**Arabidopsis thaliana Uncharacterized protein AT4g11790 (At4g11790) [AT4G11790]**

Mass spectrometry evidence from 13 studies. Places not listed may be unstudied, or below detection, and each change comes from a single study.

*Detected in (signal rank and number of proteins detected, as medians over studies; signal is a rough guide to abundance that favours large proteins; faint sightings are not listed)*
  seedling [no. 2700 of 5800 (5 studies, 900 to 4000)]
  root [no. 4700 of 7800 (2 studies, 4300 to 5200)]
  seed [no. 5400 of 7800 (1 study)]

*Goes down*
  nitrogen starvation vs control with nitrogen [Arabidopsis thaliana Col-0 plants]: 2.7× (n=4)
  nitrogen starvation vs control with nitrogen, in atg5 knockout [Arabidopsis thaliana plants]: quantified only in atg5 control (n=4)
  nitrogen starvation vs control with nitrogen, in atg7 knockout [Arabidopsis thaliana plants]: 3.3× (n=4)
  nitrogen starvation vs control with nitrogen, in atg8 nine-gene mutant [Arabidopsis thaliana plants]: 3× (n=4)

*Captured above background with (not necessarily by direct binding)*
  MKK2-TurboID pull-down vs TurboID alone [streptavidin-enriched biotinylated proteins from aerial parts of estradiol-induced transgenic Arabidopsis thaliana plants]: 4.9× (n=3)
  nuclear TurboID-YFP-NLS vs wild type, both with 50 µM biotin for 3 h [streptavidin pull-downs from 5-day-old Arabidopsis thaliana seedlings]: quantified only in nuclear TbID 3 h (n=3)
  GBPL3-TurboID-3HA pull-down vs wild-type control pull-down [streptavidin pull-downs from biotin-treated 7-day-old Arabidopsis thaliana seedlings]: 15× (n=2)
  PNET1-TurboID pull-down vs wild type [streptavidin pull-downs of biotinylated proteins from 4-day-old Arabidopsis thaliana seedlings]: quantified only in PNET1-TurboID (n=2)